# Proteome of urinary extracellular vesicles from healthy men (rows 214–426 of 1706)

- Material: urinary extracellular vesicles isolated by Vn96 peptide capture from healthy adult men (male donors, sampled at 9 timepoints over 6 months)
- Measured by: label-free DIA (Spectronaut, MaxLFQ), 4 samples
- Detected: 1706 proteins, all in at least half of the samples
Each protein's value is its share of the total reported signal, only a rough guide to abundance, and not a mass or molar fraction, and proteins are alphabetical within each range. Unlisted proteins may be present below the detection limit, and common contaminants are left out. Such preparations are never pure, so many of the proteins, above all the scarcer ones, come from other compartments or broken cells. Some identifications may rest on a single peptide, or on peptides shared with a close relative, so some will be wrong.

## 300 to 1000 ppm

- ACE
- AGRN
- AHCY
- AKR1B1
- AKR1C3
- ALDOA
- AMY1A
- ANTXR1
- ANXA11
- ANXA5
- AOC1
- APCS
- APP
- APRT
- ARF3
- ARF4
- ARL8B
- ARPC4
- ARPC5
- ARSA
- ARSB
- ATP1A1
- ATP1B1
- ATP6AP2
- B3GNT2
- BHMT
- BLVRB
- BPIFB2
- BSG
- C11orf52
- C4A
- CALR
- CANX
- CAPN7
- CD177
- CD81
- CD9
- CDH11
- CDH15
- CDH16
- CDH19
- CEL
- CETP
- CFL2
- CHMP4B
- CHMP4C
- CKB
- CLEC3B
- CLTRN
- CMBL
- CNDP2
- COL14A1
- COL6A3
- COMT
- CPM
- CRYM
- CSF1
- CST3
- CTSA
- CTSZ
- CUBN
- DCXR
- DDAH1
- DDC
- DDR1
- DSC2
- DSP
- DSTN
- EIF6
- EPS8L2
- ERP44
- EZR
- F11
- FAM151A
- FBP1
- FCER2
- FSTL1
- FUCA1
- GALC
- GAS6
- GBA1
- GCA
- GDPD3
- GLB1
- GM2A
- GNA11
- GNAI1
- GNAI2
- GNAI3
- GNAS
- GNG12
- GOT1
- GPM6A
- GPR155
- GPRC5A
- GPX3
- GSN
- GSTM1
- GUSB
- H2BC5
- H4C1
- HBM
- HPGD
- HPX
- HSP90AB1
- HSP90B1
- HSPA1A
- HSPA8
- HSPB1
- HYAL1
- IDH1
- IGFALS
- IGHM
- IGKV1D-13
- IGKV1D-33
- IGLC2
- iRT_Kit_WR_fusion
- ITFG1
- ITIH4
- ITM2B
- KATNAL2
- KLK1
- LAMP1
- LANCL1
- LGALS3
- LGALS9
- LIPA
- LRP2
- LRRN4
- MDH1
- MELTF
- MFSD1
- MINPP1
- NECTIN2
- NPHS2
- NPR3
- NRAS
- OGFOD3
- OLFM4
- OMD
- P2RX4
- PARK7
- PCDH1
- PCYOX1
- PDCD10
- PDCD6
- PDZK1IP1
- PGAM1
- PGK1
- PGLYRP2
- PIEZO2
- PKM
- PPIA
- PRDX1
- PRG2
- PSME1
- PTMA
- QPCT
- QPRT
- RAB10
- RAB1A
- RAB3D
- RAB5B
- RAB5C
- RAB7A
- RAP1B
- RAP2C
- RHOC
- RNASE1
- ROBO4
- SCARB2
- SCPEP1
- SERPINF1
- SERPINF2
- SERPINI1
- SGSH
- SHMT1
- SLC12A3
- SLC15A2
- SLC22A2
- SLC22A8
- SLC23A1
- SLITRK1
- SOD3
- SORD
- SPOCK2
- SRI
- STOM
- THY1
- TKFC
- TMBIM1
- TMPRSS2
- TOR1AIP2
- TRHDE
- TSG101
- TUBB
- UBE2N
- UCHL1
- UPK1B
- UPK2
- VAT1
- VDAC2
- VPS25
- VPS28
- VPS37D
- VPS4A
- VPS4B
- VTA1
- WDR1
- XPNPEP2
- YWHAE
- YWHAG
- YWHAZ